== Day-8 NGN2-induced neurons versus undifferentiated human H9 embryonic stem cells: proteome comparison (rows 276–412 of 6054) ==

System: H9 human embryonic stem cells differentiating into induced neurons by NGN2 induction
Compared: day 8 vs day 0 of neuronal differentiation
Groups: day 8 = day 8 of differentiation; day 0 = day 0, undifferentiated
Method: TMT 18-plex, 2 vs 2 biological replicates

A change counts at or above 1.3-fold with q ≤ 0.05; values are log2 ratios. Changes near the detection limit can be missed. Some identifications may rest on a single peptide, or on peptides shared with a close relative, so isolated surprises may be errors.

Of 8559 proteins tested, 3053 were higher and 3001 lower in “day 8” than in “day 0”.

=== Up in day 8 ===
{"Symbol": "ATP6V1G2", "Protein": "V-type proton ATPase subunit G 2", "Log2 fold change": "+3.5", "Replicates agreeing": "2/2"}
{"Symbol": "GRM2", "Protein": "Metabotropic glutamate receptor 2", "Log2 fold change": "+3.5", "Replicates agreeing": "2/2"}
{"Symbol": "ARSD", "Protein": "Arylsulfatase D", "Log2 fold change": "+3.4", "Replicates agreeing": "2/2"}
{"Symbol": "ABCD2", "Protein": "ATP-binding cassette sub-family D member 2", "Log2 fold change": "+3.4", "Replicates agreeing": "2/2"}
{"Symbol": "KCNIP4", "Protein": "Kv channel-interacting protein 4", "Log2 fold change": "+3.4", "Replicates agreeing": "2/2"}
{"Symbol": "SCD5", "Protein": "Stearoyl-CoA desaturase 5", "Log2 fold change": "+3.4", "Replicates agreeing": "2/2"}
{"Symbol": "ACSF2", "Protein": "Medium-chain acyl-CoA ligase ACSF2, mitochondrial", "Log2 fold change": "+3.4", "Replicates agreeing": "2/2"}
{"Symbol": "CLDN5", "Protein": "Claudin-5", "Log2 fold change": "+3.4", "Replicates agreeing": "2/2"}
{"Symbol": "EFNA5", "Protein": "Ephrin-A5", "Log2 fold change": "+3.4", "Replicates agreeing": "2/2"}
{"Symbol": "HOMER3", "Protein": "Homer protein homolog 3", "Log2 fold change": "+3.4", "Replicates agreeing": "2/2"}
{"Symbol": "GSTM3", "Protein": "Glutathione S-transferase Mu 3", "Log2 fold change": "+3.4", "Replicates agreeing": "2/2"}
{"Symbol": "CDH10", "Protein": "Cadherin-10", "Log2 fold change": "+3.4", "Replicates agreeing": "2/2"}
{"Symbol": "ARHGEF25", "Protein": "Rho guanine nucleotide exchange factor 25", "Log2 fold change": "+3.4", "Replicates agreeing": "2/2"}
{"Symbol": "SEMA3C", "Protein": "Semaphorin-3C", "Log2 fold change": "+3.4", "Replicates agreeing": "2/2"}
{"Symbol": "KCNH7", "Protein": "Voltage-gated inwardly rectifying potassium channel KCNH7", "Log2 fold change": "+3.4", "Replicates agreeing": "2/2"}
{"Symbol": "VASH1", "Protein": "Tubulinyl-Tyr carboxypeptidase 1", "Log2 fold change": "+3.4", "Replicates agreeing": "2/2"}
{"Symbol": "PHC2", "Protein": "Polyhomeotic-like protein 2", "Log2 fold change": "+3.4", "Replicates agreeing": "2/2"}
{"Symbol": "PDE1A", "Protein": "Dual specificity calcium/calmodulin-dependent 3',5'-cyclic nucleotide phosphodiesterase 1A", "Log2 fold change": "+3.4", "Replicates agreeing": "2/2"}
{"Symbol": "FBXL16", "Protein": "F-box/LRR-repeat protein 16", "Log2 fold change": "+3.4", "Replicates agreeing": "2/2"}
{"Symbol": "PPP1R17", "Protein": "Protein phosphatase 1 regulatory subunit 17", "Log2 fold change": "+3.4", "Replicates agreeing": "2/2"}
{"Symbol": "GRIA3", "Protein": "Glutamate receptor 3", "Log2 fold change": "+3.4", "Replicates agreeing": "2/2"}
{"Symbol": "RAB26", "Protein": "Ras-related protein Rab-26", "Log2 fold change": "+3.4", "Replicates agreeing": "2/2"}
{"Symbol": "LAMC1", "Protein": "Laminin subunit gamma-1", "Log2 fold change": "+3.4", "Replicates agreeing": "2/2"}
{"Symbol": "SCRN3", "Protein": "Secernin-3", "Log2 fold change": "+3.3", "Replicates agreeing": "2/2"}
{"Symbol": "SLC1A4", "Protein": "Neutral amino acid transporter A", "Log2 fold change": "+3.3", "Replicates agreeing": "2/2"}
{"Symbol": "CES2", "Protein": "Cocaine esterase", "Log2 fold change": "+3.3", "Replicates agreeing": "2/2"}
{"Symbol": "PLXNA3", "Protein": "Plexin-A3", "Log2 fold change": "+3.3", "Replicates agreeing": "2/2"}
{"Symbol": "SDSL", "Protein": "Serine dehydratase-like", "Log2 fold change": "+3.3", "Replicates agreeing": "2/2"}
{"Symbol": "BTBD17", "Protein": "BTB/POZ domain-containing protein 17", "Log2 fold change": "+3.3", "Replicates agreeing": "2/2"}
{"Symbol": "SRL", "Protein": "Sarcalumenin", "Log2 fold change": "+3.3", "Replicates agreeing": "2/2"}
{"Symbol": "IGFBPL1", "Protein": "Insulin-like growth factor-binding protein-like 1", "Log2 fold change": "+3.3", "Replicates agreeing": "2/2"}
{"Symbol": "SLC44A5", "Protein": "Choline transporter-like protein 5", "Log2 fold change": "+3.3", "Replicates agreeing": "2/2"}
{"Symbol": "GDI1", "Protein": "Rab GDP dissociation inhibitor alpha", "Log2 fold change": "+3.3", "Replicates agreeing": "2/2"}
{"Symbol": "SORCS2", "Protein": "VPS10 domain-containing receptor SorCS2", "Log2 fold change": "+3.3", "Replicates agreeing": "2/2"}
{"Symbol": "POLR3GL", "Protein": "DNA-directed RNA polymerase III subunit RPC7-like", "Log2 fold change": "+3.3", "Replicates agreeing": "2/2"}
{"Symbol": "CSMD1", "Protein": "CUB and sushi domain-containing protein 1", "Log2 fold change": "+3.3", "Replicates agreeing": "2/2"}
{"Symbol": "PRKCE", "Protein": "Protein kinase C epsilon type", "Log2 fold change": "+3.3", "Replicates agreeing": "2/2"}
{"Symbol": "CPE", "Protein": "Carboxypeptidase E", "Log2 fold change": "+3.3", "Replicates agreeing": "2/2"}
{"Symbol": "GNAZ", "Protein": "Guanine nucleotide-binding protein G(z) subunit alpha", "Log2 fold change": "+3.3", "Replicates agreeing": "2/2"}
{"Symbol": "SUSD2", "Protein": "Sushi domain-containing protein 2", "Log2 fold change": "+3.3", "Replicates agreeing": "2/2"}
{"Symbol": "TRHDE", "Protein": "Thyrotropin-releasing hormone-degrading ectoenzyme", "Log2 fold change": "+3.2", "Replicates agreeing": "2/2"}
{"Symbol": "CNRIP1", "Protein": "CB1 cannabinoid receptor-interacting protein 1", "Log2 fold change": "+3.2", "Replicates agreeing": "2/2"}
{"Symbol": "CCDC88B", "Protein": "Coiled-coil domain-containing protein 88B", "Log2 fold change": "+3.2", "Replicates agreeing": "2/2"}
{"Symbol": "ONECUT1", "Protein": "Hepatocyte nuclear factor 6", "Log2 fold change": "+3.2", "Replicates agreeing": "2/2"}
{"Symbol": "SIPA1L2", "Protein": "Signal-induced proliferation-associated 1-like protein 2", "Log2 fold change": "+3.2", "Replicates agreeing": "2/2"}
{"Symbol": "INPP1", "Protein": "Inositol polyphosphate 1-phosphatase", "Log2 fold change": "+3.2", "Replicates agreeing": "2/2"}
{"Symbol": "GSTA4", "Protein": "Glutathione S-transferase A4", "Log2 fold change": "+3.2", "Replicates agreeing": "2/2"}
{"Symbol": "ACTN3", "Protein": "Alpha-actinin-3", "Log2 fold change": "+3.2", "Replicates agreeing": "2/2"}
{"Symbol": "CORO2B", "Protein": "Coronin-2B", "Log2 fold change": "+3.2", "Replicates agreeing": "2/2"}
{"Symbol": "TMEM120B", "Protein": "Transmembrane protein 120B", "Log2 fold change": "+3.2", "Replicates agreeing": "2/2"}
{"Symbol": "DCHS1", "Protein": "Protocadherin-16", "Log2 fold change": "+3.2", "Replicates agreeing": "2/2"}
{"Symbol": "MAP6", "Protein": "Microtubule-associated protein 6", "Log2 fold change": "+3.2", "Replicates agreeing": "2/2"}
{"Symbol": "TPPP", "Protein": "Tubulin polymerization-promoting protein", "Log2 fold change": "+3.2", "Replicates agreeing": "2/2"}
{"Symbol": "CCDC92", "Protein": "Coiled-coil domain-containing protein 92", "Log2 fold change": "+3.2", "Replicates agreeing": "2/2"}
{"Symbol": "RFTN2", "Protein": "Raftlin-2", "Log2 fold change": "+3.2", "Replicates agreeing": "2/2"}
{"Symbol": "PCDH9", "Protein": "Protocadherin-9", "Log2 fold change": "+3.2", "Replicates agreeing": "2/2"}
{"Symbol": "ATP1B2", "Protein": "Sodium/potassium-transporting ATPase subunit beta-2", "Log2 fold change": "+3.2", "Replicates agreeing": "2/2"}
{"Symbol": "NEUROD4", "Protein": "Neurogenic differentiation factor 4", "Log2 fold change": "+3.2", "Replicates agreeing": "2/2"}
{"Symbol": "DISP2", "Protein": "Protein dispatched homolog 2", "Log2 fold change": "+3.2", "Replicates agreeing": "2/2"}
{"Symbol": "LDB3", "Protein": "LIM domain-binding protein 3", "Log2 fold change": "+3.2", "Replicates agreeing": "2/2"}
{"Symbol": "MTCL3", "Protein": "Microtubule cross-linking factor 3", "Log2 fold change": "+3.2", "Replicates agreeing": "2/2"}
{"Symbol": "PALM", "Protein": "Paralemmin-1", "Log2 fold change": "+3.2", "Replicates agreeing": "2/2"}
{"Symbol": "SHANK3", "Protein": "SH3 and multiple ankyrin repeat domains protein 3", "Log2 fold change": "+3.1", "Replicates agreeing": "2/2"}
{"Symbol": "TP53I11", "Protein": "Tumor protein p53-inducible protein 11", "Log2 fold change": "+3.1", "Replicates agreeing": "2/2"}
{"Symbol": "IGFBP3", "Protein": "Insulin-like growth factor-binding protein 3", "Log2 fold change": "+3.1", "Replicates agreeing": "2/2"}
{"Symbol": "TRAF3", "Protein": "TNF receptor-associated factor 3", "Log2 fold change": "+3.1", "Replicates agreeing": "2/2"}
{"Symbol": "PBLD", "Protein": "Phenazine biosynthesis-like domain-containing protein", "Log2 fold change": "+3.1", "Replicates agreeing": "2/2"}
{"Symbol": "FAM200B", "Protein": "Protein FAM200B", "Log2 fold change": "+3.1", "Replicates agreeing": "2/2"}
{"Symbol": "PRAF2", "Protein": "PRA1 family protein 2", "Log2 fold change": "+3.1", "Replicates agreeing": "2/2"}

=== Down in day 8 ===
{"Gene": "VLDLR", "Description": "Very low-density lipoprotein receptor", "Log2 fold change": -3.3, "Replicates agreeing": "2/2"}
{"Gene": "HMMR", "Description": "Hyaluronan mediated motility receptor", "Log2 fold change": -3.3, "Replicates agreeing": "2/2"}
{"Gene": "IFRD2", "Description": "Interferon-related developmental regulator 2", "Log2 fold change": -3.3, "Replicates agreeing": "2/2"}
{"Gene": "HSD11B2", "Description": "11-beta-hydroxysteroid dehydrogenase type 2", "Log2 fold change": -3.3, "Replicates agreeing": "2/2"}
{"Gene": "TRIM22", "Description": "E3 ubiquitin-protein ligase TRIM22", "Log2 fold change": -3.2, "Replicates agreeing": "2/2"}
{"Gene": "SLFN13", "Description": "Schlafen family member 13", "Log2 fold change": -3.2, "Replicates agreeing": "2/2"}
{"Gene": "CDC42BPG", "Description": "Serine/threonine-protein kinase MRCK gamma", "Log2 fold change": -3.2, "Replicates agreeing": "2/2"}
{"Gene": "TRIP6", "Description": "Thyroid receptor-interacting protein 6", "Log2 fold change": -3.2, "Replicates agreeing": "2/2"}
{"Gene": "PROM1", "Description": "Prominin-1", "Log2 fold change": -3.2, "Replicates agreeing": "2/2"}
{"Gene": "NLGN4X", "Description": "Neuroligin-4, X-linked", "Log2 fold change": -3.2, "Replicates agreeing": "2/2"}
{"Gene": "PRKCH", "Description": "Protein kinase C eta type", "Log2 fold change": -3.2, "Replicates agreeing": "2/2"}
{"Gene": "HTATIP2", "Description": "Protein HTATIP2", "Log2 fold change": -3.2, "Replicates agreeing": "2/2"}
{"Gene": "DGKK", "Description": "Diacylglycerol kinase kappa", "Log2 fold change": -3.2, "Replicates agreeing": "2/2"}
{"Gene": "NLRP2", "Description": "NACHT, LRR and PYD domains-containing protein 2", "Log2 fold change": -3.2, "Replicates agreeing": "2/2"}
{"Gene": "PAWR", "Description": "PRKC apoptosis WT1 regulator protein", "Log2 fold change": -3.1, "Replicates agreeing": "2/2"}
{"Gene": "UGT3A2", "Description": "UDP-glucuronosyltransferase 3A2", "Log2 fold change": -3.1, "Replicates agreeing": "2/2"}
{"Gene": "HELLS", "Description": "Lymphoid-specific helicase", "Log2 fold change": -3.1, "Replicates agreeing": "2/2"}
{"Gene": "CDCP1", "Description": "CUB domain-containing protein 1", "Log2 fold change": -3.1, "Replicates agreeing": "2/2"}
{"Gene": "PTPRZ1", "Description": "Receptor-type tyrosine-protein phosphatase zeta", "Log2 fold change": -3.1, "Replicates agreeing": "2/2"}
{"Gene": "HPDL", "Description": "4-hydroxyphenylpyruvate dioxygenase-like protein", "Log2 fold change": -3.1, "Replicates agreeing": "2/2"}
{"Gene": "PCSK9", "Description": "Proprotein convertase subtilisin/kexin type 9", "Log2 fold change": -3.1, "Replicates agreeing": "2/2"}
{"Gene": "AURKA", "Description": "Aurora kinase A", "Log2 fold change": -3.1, "Replicates agreeing": "2/2"}
{"Gene": "SLC2A3", "Description": "Solute carrier family 2, facilitated glucose transporter member 3", "Log2 fold change": -3.1, "Replicates agreeing": "2/2"}
{"Gene": "TK1", "Description": "Thymidine kinase, cytosolic", "Log2 fold change": -3.1, "Replicates agreeing": "2/2"}
{"Gene": "ARFIP1", "Description": "Arfaptin-1", "Log2 fold change": -3.1, "Replicates agreeing": "2/2"}
{"Gene": "KIF20B", "Description": "Kinesin-like protein KIF20B", "Log2 fold change": -3.1, "Replicates agreeing": "2/2"}
{"Gene": "ST14", "Description": "Suppressor of tumorigenicity 14 protein", "Log2 fold change": -3.0, "Replicates agreeing": "2/2"}
{"Gene": "MIS18BP1", "Description": "Mis18-binding protein 1", "Log2 fold change": -3.0, "Replicates agreeing": "2/2"}
{"Gene": "ITM2C", "Description": "Integral membrane protein 2C", "Log2 fold change": -3.0, "Replicates agreeing": "2/2"}
{"Gene": "ERBB2", "Description": "Receptor tyrosine-protein kinase erbB-2", "Log2 fold change": -3.0, "Replicates agreeing": "2/2"}
{"Gene": "KIF1C", "Description": "Kinesin-like protein KIF1C", "Log2 fold change": -3.0, "Replicates agreeing": "2/2"}
{"Gene": "JPH1", "Description": "Junctophilin-1", "Log2 fold change": -3.0, "Replicates agreeing": "2/2"}
{"Gene": "POLR1G", "Description": "DNA-directed RNA polymerase I subunit RPA34", "Log2 fold change": -3.0, "Replicates agreeing": "2/2"}
{"Gene": "TNFAIP2", "Description": "Tumor necrosis factor alpha-induced protein 2", "Log2 fold change": -3.0, "Replicates agreeing": "2/2"}
{"Gene": "NOLC1", "Description": "Nucleolar and coiled-body phosphoprotein 1", "Log2 fold change": -3.0, "Replicates agreeing": "2/2"}
{"Gene": "UPP1", "Description": "Uridine phosphorylase 1", "Log2 fold change": -3.0, "Replicates agreeing": "2/2"}
{"Gene": "LAD1", "Description": "Ladinin-1", "Log2 fold change": -3.0, "Replicates agreeing": "2/2"}
{"Gene": "NLGN3", "Description": "Neuroligin-3", "Log2 fold change": -3.0, "Replicates agreeing": "2/2"}
{"Gene": "WDR75", "Description": "WD repeat-containing protein 75", "Log2 fold change": -3.0, "Replicates agreeing": "2/2"}
{"Gene": "GFPT2", "Description": "Glutamine--fructose-6-phosphate aminotransferase [isomerizing] 2", "Log2 fold change": -3.0, "Replicates agreeing": "2/2"}
{"Gene": "KDF1", "Description": "Keratinocyte differentiation factor 1", "Log2 fold change": -3.0, "Replicates agreeing": "2/2"}
{"Gene": "ESPL1", "Description": "Separin", "Log2 fold change": -3.0, "Replicates agreeing": "2/2"}
{"Gene": "PACSIN3", "Description": "Protein kinase C and casein kinase substrate in neurons protein 3", "Log2 fold change": -3.0, "Replicates agreeing": "2/2"}
{"Gene": "NIBAN1", "Description": "Protein Niban 1", "Log2 fold change": -2.9, "Replicates agreeing": "2/2"}
{"Gene": "TOP2A", "Description": "DNA topoisomerase 2-alpha", "Log2 fold change": -2.9, "Replicates agreeing": "2/2"}
{"Gene": "HDAC7", "Description": "Histone deacetylase 7", "Log2 fold change": -2.9, "Replicates agreeing": "2/2"}
{"Gene": "NFAT5", "Description": "Nuclear factor of activated T-cells 5", "Log2 fold change": -2.9, "Replicates agreeing": "2/2"}
{"Gene": "PLEKHG4B", "Description": "Pleckstrin homology domain-containing family G member 4B", "Log2 fold change": -2.9, "Replicates agreeing": "2/2"}
{"Gene": "CCDC61", "Description": "Centrosomal protein CCDC61", "Log2 fold change": -2.9, "Replicates agreeing": "2/2"}
{"Gene": "NAGS", "Description": "N-acetylglutamate synthase, mitochondrial", "Log2 fold change": -2.9, "Replicates agreeing": "2/2"}
{"Gene": "PLCB3", "Description": "1-phosphatidylinositol 4,5-bisphosphate phosphodiesterase beta-3", "Log2 fold change": -2.9, "Replicates agreeing": "2/2"}
{"Gene": "IMPA2", "Description": "Inositol monophosphatase 2", "Log2 fold change": -2.9, "Replicates agreeing": "2/2"}
{"Gene": "HOOK1", "Description": "Protein Hook homolog 1", "Log2 fold change": -2.9, "Replicates agreeing": "2/2"}
{"Gene": "PLK1", "Description": "Serine/threonine-protein kinase PLK1", "Log2 fold change": -2.9, "Replicates agreeing": "2/2"}
{"Gene": "SOCS1", "Description": "Suppressor of cytokine signaling 1", "Log2 fold change": -2.9, "Replicates agreeing": "2/2"}
{"Gene": "CD109", "Description": "CD109 antigen", "Log2 fold change": -2.9, "Replicates agreeing": "2/2"}
{"Gene": "NHERF2", "Description": "Na(+)/H(+) exchange regulatory cofactor NHE-RF2", "Log2 fold change": -2.9, "Replicates agreeing": "2/2"}
{"Gene": "FLT1", "Description": "Vascular endothelial growth factor receptor 1", "Log2 fold change": -2.9, "Replicates agreeing": "2/2"}
{"Gene": "TAPBP", "Description": "Tapasin", "Log2 fold change": -2.8, "Replicates agreeing": "2/2"}
{"Gene": "ZNF483", "Description": "Zinc finger protein 483", "Log2 fold change": -2.8, "Replicates agreeing": "2/2"}
{"Gene": "S100A4", "Description": "Protein S100-A4", "Log2 fold change": -2.8, "Replicates agreeing": "2/2"}
{"Gene": "RAD54B", "Description": "DNA repair and recombination protein RAD54B", "Log2 fold change": -2.8, "Replicates agreeing": "2/2"}
{"Gene": "FADS3", "Description": "Fatty acid desaturase 3", "Log2 fold change": -2.8, "Replicates agreeing": "2/2"}
{"Gene": "SLC39A14", "Description": "Metal cation symporter ZIP14", "Log2 fold change": -2.8, "Replicates agreeing": "2/2"}
{"Gene": "FGF2", "Description": "Fibroblast growth factor 2", "Log2 fold change": -2.8, "Replicates agreeing": "2/2"}
{"Gene": "MAP3K6", "Description": "Mitogen-activated protein kinase kinase kinase 6", "Log2 fold change": -2.8, "Replicates agreeing": "2/2"}
{"Gene": "LRRN1", "Description": "Leucine-rich repeat neuronal protein 1", "Log2 fold change": -2.8, "Replicates agreeing": "2/2"}
{"Gene": "PCDH18", "Description": "Protocadherin-18", "Log2 fold change": -2.8, "Replicates agreeing": "2/2"}